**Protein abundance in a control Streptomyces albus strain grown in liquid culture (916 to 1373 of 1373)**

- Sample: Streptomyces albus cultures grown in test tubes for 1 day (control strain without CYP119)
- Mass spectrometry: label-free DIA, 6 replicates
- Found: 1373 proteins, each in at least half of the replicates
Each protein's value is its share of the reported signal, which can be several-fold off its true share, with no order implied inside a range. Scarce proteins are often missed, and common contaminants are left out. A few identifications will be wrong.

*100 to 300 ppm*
- coaE, Dephospho-CoA kinase
- glpK, Glycerol kinase
- metN, Methionine import ATP-binding protein MetN
- SSHG_00077
- SSHG_00139, Prolyl aminopeptidase
- SSHG_00570, Oxidoreductase
- SSHG_00756, Uncharacterized protein
- SSHG_01172, Bacterioferritin
- SSHG_01188, Acyl-CoA synthetase
- SSHG_01295, MalR repressor protein
- SSHG_01338, Secreted protein
- SSHG_01344, Uncharacterized protein
- SSHG_01358, Uncharacterized protein
- SSHG_01370, Uncharacterized protein
- SSHG_01493, NAD(P)H-dependent oxidoreductase
- SSHG_01503, Uncharacterized protein
- SSHG_01750
- SSHG_01884, Regulatory protein
- SSHG_01919, DeoR-family transcriptional regulator
- SSHG_02164, Glyceraldehyde-3-phosphate dehydrogenase
- SSHG_02288, NADH dehydrogenase subunit M
- SSHG_02303, Acetyltransferase
- SSHG_02884, Quinone oxidoreductase
- SSHG_02892, TetR-family transcriptional regulator
- SSHG_02910, Para-aminobenzoate synthase component II
- SSHG_03229, Anti-sigma factor
- SSHG_03408, Lysine N6-hydroxylase/L-ornithine N5-oxygenase
- SSHG_03525, Trehalose-phosphate synthase
- SSHG_03597, Lipoprotein
- SSHG_03826, Tricorn protease homolog
- SSHG_03930, DUF501 domain-containing protein
- SSHG_04146, MBL fold metallo-hydrolase
- SSHG_04180, N-acetyl-glucosamine catabolism protein
- SSHG_04261, Secreted protein
- SSHG_04359, Diacylglycerol kinase
- SSHG_04497, Transcriptional regulator
- SSHG_04576, ABC transporter permease
- SSHG_04886, Uncharacterized protein
- SSHG_04913, DNA-binding protein
- SSHG_04989, Regulatory protein
- SSHG_05110, Predicted protein
- SSHG_05113
- SSHG_05208, Sulfate adenylyltransferase subunit 1
- SSHG_05416, 3-oxoadipate enol-lactone hydrolase
- SSHG_05667, Dynein regulation protein LC7
- SSHG_05735, Dynein regulation protein LC7
- SSHG_05856, Glutamate racemase
- thiE, Thiamine-phosphate synthase

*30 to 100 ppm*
- add, Adenosine deaminase
- alc, Probable allantoicase
- argD, Acetylornithine aminotransferase
- argR, Arginine repressor
- aroK, Shikimate kinase
- bioB, Biotin synthase
- C0Q91_24045, Acyl-CoA dehydrogenase
- coaX, Type III pantothenate kinase
- cysS, Cysteine--tRNA ligase
- dapF, Diaminopimelate epimerase
- egtD, Histidine N-alpha-methyltransferase
- fmt, Methionyl-tRNA formyltransferase
- fumC, Fumarate hydratase class II
- gpsA, Glycerol-3-phosphate dehydrogenase
- ilvE, Branched-chain-amino-acid aminotransferase
- JBx_275509, CYP119_fivemutants
- lspA, Lipoprotein signal peptidase
- lysA, Diaminopimelate decarboxylase
- murQ, N-acetylmuramic acid 6-phosphate etherase
- nadD, Probable nicotinate-nucleotide adenylyltransferase
- nhaA, Na(+)/H(+) antiporter NhaA
- nth, Endonuclease III
- purU, Formyltetrahydrofolate deformylase
- pyrF, Orotidine 5'-phosphate decarboxylase
- ribH, 6,7-dimethyl-8-ribityllumazine synthase
- rpoZ, DNA-directed RNA polymerase subunit omega
- rsmH, Ribosomal RNA small subunit methyltransferase H
- SSHG_00003, Predicted protein
- SSHG_00063, Phenylacetic acid degradation protein
- SSHG_00065, Phenylacetate-CoA oxygenase
- SSHG_00066, Phenylacetate-CoA oxygenase/reductase
- SSHG_00081
- SSHG_00108, Uncharacterized protein
- SSHG_00130, ABC transporter ATP-binding protein
- SSHG_00172, Maltose O-acetyltransferase
- SSHG_00307, Dehydrogenase
- SSHG_00339, Beta-glucosidase
- SSHG_00342, Secreted sugar binding protein
- SSHG_00351, TetR-family transcriptional regulator
- SSHG_00365, Phosphoglucomutase
- SSHG_00429, Uncharacterized protein
- SSHG_00510, Dynein regulation protein LC7
- SSHG_00567, Transcriptional regulator
- SSHG_00571, RNA-binding Sun protein
- SSHG_00616, Adenine phosphoribosyltransferase
- SSHG_00630, Uncharacterized protein
- SSHG_00652, Uroporphyrin-III methyltransferase
- SSHG_00663, Acetyltransferase
- SSHG_00694, LysR-family trancsriptional regulator
- SSHG_00697, Uncharacterized protein
- SSHG_00742, Lipoprotein
- SSHG_00747
- SSHG_00749, Cytochrome P450
- SSHG_00750, Helicase
- SSHG_00780, Glycerol-3-phosphate dehydrogenase
- SSHG_00786, Mutase
- SSHG_00789, ATP/GTP-binding protein
- SSHG_00791, Uncharacterized protein
- SSHG_00805, FAD-binding dehydrogenase
- SSHG_00807, 3-alpha-(Or 20-beta)-hydroxysteroid dehydrogenase
- SSHG_00885, Bifunctional cytidylate kinase/GTP-binding protein
- SSHG_00918, Phospholipid-binding protein
- SSHG_00932, Histidine phosphatase family protein
- SSHG_00943, Amidohydrolase
- SSHG_00974, Cob(I)yrinic acid a,c-diamide adenosyltransferase
- SSHG_00986, NADH:flavin oxidoreductase
- SSHG_00989, Dithiol-disulfide isomerase
- SSHG_00995, Uncharacterized protein
- SSHG_00998, Uncharacterized protein
- SSHG_01006, ABC transporter
- SSHG_01032, Zn-dependent hydrolase
- SSHG_01070, Branched-chain amino acid ABC transporter ATP-binding protein
- SSHG_01128, Dienelactone hydrolase
- SSHG_01130, Acetyltransferase
- SSHG_01131, Pseudouridine synthase
- SSHG_01139, Pyridoxal phosphate homeostasis protein
- SSHG_01180, Esterase/lipase
- SSHG_01184, DUF5304 domain-containing protein
- SSHG_01187, Uncharacterized protein
- SSHG_01194, RNA-binding protein
- SSHG_01195, Uncharacterized protein
- SSHG_01198, Transcriptional regulator
- SSHG_01211, Response regulator
- SSHG_01277, Arsenate reductase
- SSHG_01280, Glutamine synthetase
- SSHG_01318, NADPH-dependent F420 reductase
- SSHG_01323, Predicted protein
- SSHG_01329, TetR-family transcriptional regulator
- SSHG_01337, Dehydrogenase
- SSHG_01412, Uncharacterized protein
- SSHG_01438, Oxidoreductase
- SSHG_01457, Deoxyguanosinetriphosphate triphosphohydrolase-like protein
- SSHG_01492, Phosphoribosylglycinamide synthetase
- SSHG_01520, Metal uptake regulation protein
- SSHG_01529, Cytidine deaminase
- SSHG_01568, Secreted protein
- SSHG_01593, Radical SAM protein
- SSHG_01595, Uncharacterized protein
- SSHG_01625, Uncharacterized protein
- SSHG_01648, Endonuclease
- SSHG_01649, MscS mechanosensitive ion channel
- SSHG_01673, TQXA domain-containing protein
- SSHG_01684, Uncharacterized protein
- SSHG_01699, IolD protein
- SSHG_01716, Phosphatase
- SSHG_01749, Monooxigenase
- SSHG_01779
- SSHG_01801, DUF1707 domain-containing protein
- SSHG_01862, Uncharacterized protein
- SSHG_01894, MarR-family transcriptional regulator
- SSHG_01900, NADP-dependent alcohol dehydrogenase
- SSHG_01912, Predicted protein
- SSHG_01923, Phosphomannomutase
- SSHG_01924, Integral membrane protein
- SSHG_01927, Aldehyde dehydrogenase
- SSHG_01983, AMP-dependent synthetase and ligase
- SSHG_01987, Lipid A-myristate beta-hydroxylase
- SSHG_02052, Glycine betaine aldehyde dehydrogenase
- SSHG_02080, ATP-dependent DNA helicase
- SSHG_02114, Succinic semialdehyde dehydrogenase
- SSHG_02120, PknB-group protein kinase
- SSHG_02134, Dehydrogenase
- SSHG_02146, Uncharacterized protein
- SSHG_02157, Helix-turn-helix domain-containing protein
- SSHG_02237, NAD(P)-dependent oxidoreductase
- SSHG_02241, YccF domain-containing protein
- SSHG_02255, Two-component system response regulator
- SSHG_02286, Helicase
- SSHG_02317, LamG jellyroll domain-containing protein
- SSHG_02318, Uncharacterized protein
- SSHG_02339, Predicted protein
- SSHG_02341, Cell division FtsK/SpoIIIE
- SSHG_02365, Cardiolipin synthase N-terminal domain-containing protein
- SSHG_02367, Cytochrome C assembly protein
- SSHG_02368, Cytochrome C biogenesis membrane protein
- SSHG_02371, Secreted protein
- SSHG_02380, Uncharacterized protein
- SSHG_02403, ECF sigma factor
- SSHG_02404, Uncharacterized protein
- SSHG_02445, Adenine glycosylase
- SSHG_02461, Nicotinate-nucleotide pyrophosphorylase
- SSHG_02465, L-allo-threonine aldolase
- SSHG_02482, ABC transporter ATP-binding protein
- SSHG_02498, Amino acid ABC transporter amino acid-binding protein
- SSHG_02521, DNA-binding protein
- SSHG_02596, L-asparaginase II
- SSHG_02599, Uncharacterized protein
- SSHG_02608, Uncharacterized protein
- SSHG_02681, Glutamate dehydrogenase
- SSHG_02687, Uncharacterized protein
- SSHG_02720, Cytochrome P450
- SSHG_02744, Uncharacterized protein
- SSHG_02792, Uncharacterized protein
- SSHG_02813, Purine phosphoribosyltransferase
- SSHG_02851, HD domain-containing protein
- SSHG_02860, Acyl-CoA dehydrogenase
- SSHG_02866, NHL repeat containing protein
- SSHG_02916, Regulatory protein
- SSHG_02946, Partitioning or sporulation protein
- SSHG_02954, Transmembrane protein
- SSHG_02956, RNA nucleotidyltransferase
- SSHG_02994, Transcriptional regulator
- SSHG_03015, HAD-superfamily hydrolase
- SSHG_03025, Uncharacterized protein
- SSHG_03027, Uncharacterized protein
- SSHG_03046, Predicted protein
- SSHG_03114, ATP-dependent RNA helicase
- SSHG_03131, TetR-family transcriptional regulator
- SSHG_03141, Uncharacterized protein
- SSHG_03175, Amino Acid Kinase domain-containing protein
- SSHG_03186, Uncharacterized protein
- SSHG_03199, Ion-transporting ATPase
- SSHG_03203, Beta-lactamase domain-containing protein
- SSHG_03233, rRNA or tRNA methyltransferase
- SSHG_03288, Acyl-CoA synthetase
- SSHG_03306, Class I SAM-dependent methyltransferase
- SSHG_03322, Lipoprotein
- SSHG_03349, Transcriptional regulator
- SSHG_03367, Solute-binding lipoprotein
- SSHG_03375, HlyC/CorC family transporter
- SSHG_03398, GntR-family regulatory protein
- SSHG_03403, Rhodanese-like domain-containing protein
- SSHG_03404, Uncharacterized protein
- SSHG_03410, Diaminobutyrate-2-oxoglutarate transaminase
- SSHG_03426, Cold shock protein
- SSHG_03527, Threonine synthase
- SSHG_03603, Integral membrane ATPase
- SSHG_03617, Uncharacterized protein
- SSHG_03633, Uncharacterized protein
- SSHG_03635, Sensor histidine-kinase
- SSHG_03680, Monooxygenase
- SSHG_03744, Predicted protein
- SSHG_03758, Uncharacterized protein
- SSHG_03800, FmdB family transcriptional regulator
- SSHG_03806, Molybdopterin biosynthesis protein
- SSHG_03808, Molybdenum cofactor biosynthesis protein (Putative secreted protein)
- SSHG_03820, Exodeoxyribonuclease
- SSHG_03834, Penicillin-binding protein
- SSHG_03901, ABC-type xenobiotic transporter
- SSHG_03913, UbiC transcription regulator-associated domain-containing protein
- SSHG_03918, Lipoprotein
- SSHG_03931, Hydrolase
- SSHG_03954, Uncharacterized protein
- SSHG_03963, N-formimino-L-glutamate deiminase
- SSHG_03967, Regulator protein containing histidine kinase domain
- SSHG_04005, Nucleotide phosphorylase
- SSHG_04012, Integral membrane regulatory protein
- SSHG_04013, Secreted protein
- SSHG_04020, Mannose-6-phosphate isomerase
- SSHG_04034, Two-component system response regulator
- SSHG_04039, Two-component system response regulator
- SSHG_04040, Uncharacterized protein
- SSHG_04047, Uncharacterized protein
- SSHG_04059, Secreted protein
- SSHG_04061, Uncharacterized protein
- SSHG_04104, Transcriptional regulator
- SSHG_04122, ArsR-family transcriptional regulator
- SSHG_04151, Secreted protein
- SSHG_04152, dITP/XTP pyrophosphatase
- SSHG_04156, 10 kDa chaperonin
- SSHG_04171, Predicted protein
- SSHG_04172, Helicase domain-containing protein
- SSHG_04173, Cytosine-specific methyltransferase
- SSHG_04177, Oxidoreductase
- SSHG_04220, Magnesium or manganese-dependent protein phosphatase
- SSHG_04256, Cytokinin riboside 5'-monophosphate phosphoribohydrolase
- SSHG_04286, Hydrolase
- SSHG_04291, TetR-family transcriptional regulator
- SSHG_04309, Uncharacterized protein
- SSHG_04317, Uncharacterized protein
- SSHG_04326, Uncharacterized protein
- SSHG_04344, Cytochrome P450 hydroxylase
- SSHG_04357, Two-component system sensor kinase
- SSHG_04390, Uncharacterized protein
- SSHG_04409, Regulatory protein
- SSHG_04415, Uncharacterized protein
- SSHG_04525, Regulatory protein TetR
- SSHG_04532, Glycosidase
- SSHG_04587, Uncharacterized protein
- SSHG_04609, Acetolactate synthase
- SSHG_04610, Acetolactate synthase I small subunit
- SSHG_04651, Uncharacterized protein
- SSHG_04655, Uncharacterized protein
- SSHG_04669, Histone-like DNA binding protein
- SSHG_04708, Signal peptidase I
- SSHG_04740, Aldehyde dehydrogenase
- SSHG_04742, Polyamine ABC transporter ATP-binding protein
- SSHG_04750, ATP/GTP binding protein
- SSHG_04760, Extracellular solute-binding protein family 5
- SSHG_04783, Peptide transport system secreted peptide binding protein
- SSHG_04810, DUF4115 domain-containing protein
- SSHG_04848, tRNA-2-methylthio-N(6)-dimethylallyladenosine synthase
- SSHG_04855, PpGpp synthetase/hydrolase
- SSHG_04859, Secreted protein
- SSHG_04879, ATP-dependent DNA helicase
- SSHG_04883, Sporulation transcription factor
- SSHG_04907, Acyl-CoA synthetase
- SSHG_04908, Acyl-CoA synthetase
- SSHG_04909, Uncharacterized protein
- SSHG_04914, Uncharacterized protein
- SSHG_04928, Oxidoreductase
- SSHG_04937, RNA methyltransferase
- SSHG_04945, Peptide synthase
- SSHG_05047, Uncharacterized protein
- SSHG_05052, Uncharacterized protein
- SSHG_05107, Ornithine carbamoyltransferase
- SSHG_05161, Ribonuclease D
- SSHG_05178, Transferase
- SSHG_05179, ATP/GTP-binding protein
- SSHG_05206, ABC-type sulfate transporter periplasmic binding protein
- SSHG_05278, Uncharacterized protein
- SSHG_05300, Fructokinase
- SSHG_05366, Cytochrome P450 hydroxylase
- SSHG_05371, Sugar ABC transporter ATP-binding protein
- SSHG_05372, Sugar kinase
- SSHG_05419, MBL fold metallo-hydrolase
- SSHG_05435, Hydrolase
- SSHG_05444, Dehydrogenase
- SSHG_05461, Glycerate kinase
- SSHG_05469, TetR-family transcriptional regulator
- SSHG_05490, Uncharacterized protein
- SSHG_05646, Integral membrane transferase
- SSHG_05653, Squalene/phytoene synthase
- SSHG_05701, Acetyl-CoA acetyltransferase
- SSHG_05809, Oxidoreductase
- SSHG_05823, Acetyltransferase
- SSHG_05828, 1-acylglycerol-3-phosphate O-acyltransferase
- thiL, Thiamine-monophosphate kinase
- trpA, Tryptophan synthase alpha chain
- trpB, Tryptophan synthase beta chain
- trpE, Anthranilate synthase component 1
- uvrB, UvrABC system protein B
- whiB, Transcriptional regulator WhiB
- xseA, Exodeoxyribonuclease 7 large subunit

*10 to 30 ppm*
- argC, N-acetyl-gamma-glutamyl-phosphate reductase
- hutI, Imidazolonepropionase
- leuA, 2-isopropylmalate synthase
- nadK, NAD kinase
- nagB, Glucosamine-6-phosphate deaminase
- prfA, Peptide chain release factor 1
- radA, DNA repair protein RadA
- recG, ATP-dependent DNA helicase RecG
- rlmN, Probable dual-specificity RNA methyltransferase RlmN
- rsmI, Ribosomal RNA small subunit methyltransferase I
- SSHG_00129, ABC transporter ATP-binding protein
- SSHG_00275, Thioredoxin
- SSHG_00330, Response regulator receiver modulated serine phosphatase
- SSHG_00448, Oxidoreductase
- SSHG_00449, Monooxygenase
- SSHG_00472, Uncharacterized protein
- SSHG_00485, Uncharacterized protein
- SSHG_00517, Uncharacterized protein
- SSHG_00626, Secreted protein
- SSHG_00734, Glycine betaine ABC transport system permease
- SSHG_00736, Glycine betaine ABC transport ATP-binding protein
- SSHG_00792, Uncharacterized protein
- SSHG_00814, TetR-family transcriptional regulator
- SSHG_00863, Secreted serine protease
- SSHG_00880, Predicted protein
- SSHG_00883, Uncharacterized protein
- SSHG_00963, Enoyl-CoA hydratase/isomerase
- SSHG_01071, Branched-chain amino acid ABC transporter ATP-binding protein
- SSHG_01121, Uncharacterized protein
- SSHG_01129, Sodium/proton antiporter
- SSHG_01160, Phytoene dehydrogenase
- SSHG_01219, Large membrane protein
- SSHG_01239, GntR-family transcriptional regulator
- SSHG_01496, Uncharacterized protein
- SSHG_01500, Aminotransferase
- SSHG_01701, Carbohydrate kinase
- SSHG_01735, Predicted protein
- SSHG_01792, Polyphosphate glucokinase
- SSHG_01811, Penicillin-binding protein
- SSHG_01814, PadR-family transcriptional regulator
- SSHG_01956, Cytidine deaminase
- SSHG_02275, Predicted protein
- SSHG_02276, Uncharacterized protein
- SSHG_02386, Secreted protein
- SSHG_02449, Histidine kinase
- SSHG_02464, Uncharacterized protein
- SSHG_02490, Nonribosomal peptide synthetase
- SSHG_02496, Integral membrane protein
- SSHG_02502, Dihydropteroate synthase
- SSHG_02541, GntR-family transcriptional regulator
- SSHG_02577, Esterase
- SSHG_02590, Transcriptional regulator
- SSHG_02805, Integral membrane protein
- SSHG_02896, Rhodanese domain-containing protein
- SSHG_02906, Secreted penicillin-binding protein
- SSHG_02955, Uncharacterized protein
- SSHG_03185, Epoxide hydrolase
- SSHG_03200, Ion-transporting ATPase
- SSHG_03370, Uncharacterized protein
- SSHG_03575, Integral membrane protein
- SSHG_03594, Cold shock protein
- SSHG_03632, ATP/GTP binding protein
- SSHG_03895, Transcriptional activator protein
- SSHG_03997, Transcriptional regulator
- SSHG_04033, Initiation factor eIF-2B alpha subunit
- SSHG_04089, Uncharacterized protein
- SSHG_04134, Secreted protease
- SSHG_04198, Amidase
- SSHG_04201, Decarboxylase
- SSHG_04218, Uncharacterized protein
- SSHG_04314, ABC transporter ATP-binding protein
- SSHG_04339, RNA polymerase sigma factor
- SSHG_04381, Uncharacterized protein
- SSHG_04473, Cobalamin adenosyltransferase
- SSHG_04588, Cytokinin riboside 5'-monophosphate phosphoribohydrolase
- SSHG_04682, Uncharacterized protein
- SSHG_04689, Predicted protein
- SSHG_04703, Uncharacterized protein
- SSHG_04733, AsnC-family transcriptional regulator
- SSHG_04882, DNA hydrolase with mutT domain-containing protein
- SSHG_04893, LacI family transcription regulator
- SSHG_05089, Transcriptional regulator
- SSHG_05130, Ricin B lectin
- SSHG_05209, Sulfate adenylyltransferase
- SSHG_05441, Gamma-glutamyltranspeptidase
- SSHG_05536, Secreted protein
- SSHG_05550, D-ribose ABC transporter permease
- SSHG_05666, Membrane protein
- SSHG_05669, ATP/GTP-binding protein

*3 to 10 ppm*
- fabH, 3-oxoacyl-[acyl-carrier-protein] synthase 3
- SSHG_00549, Riboflavin biosynthesis protein RibD
- SSHG_00656, Lipoprotein
- SSHG_00778, Glycerol uptake facilitator protein
- SSHG_00999, SUF system FeS assembly protein
- SSHG_01169, PknB-group protein kinase
- SSHG_01469, Secreted protein
- SSHG_01498, Pentachlorophenol monooxygenase
- SSHG_01502, Biotin carboxylase
- SSHG_01576, Membrane protein
- SSHG_01810, Catalase
- SSHG_01928, Aldehyde dehydrogenase
- SSHG_02501, ABC transporter ATP-binding protein
- SSHG_03458, Anti-sigma factor antagonist
- SSHG_03516, N-acetylglucosamine-6-phosphate deacetylase
- SSHG_03546, Uncharacterized protein
- SSHG_03961, Lysine/ornithine decarboxylase
- SSHG_04318, Uncharacterized protein
- SSHG_04687, Uncharacterized protein
- SSHG_05092, Iron-sulfur cluster binding protein
- SSHG_05181, Uncharacterized protein
- SSHG_05427, Secreted protein
- SSHG_05442, Inositol monophosphatase
- SSHG_05476, Magnesium or manganese-dependent protein phosphatase
- SSHG_05532, Secreted solute binding protein

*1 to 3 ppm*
- SSHG_00132, Transport permease
- SSHG_02009, Uncharacterized protein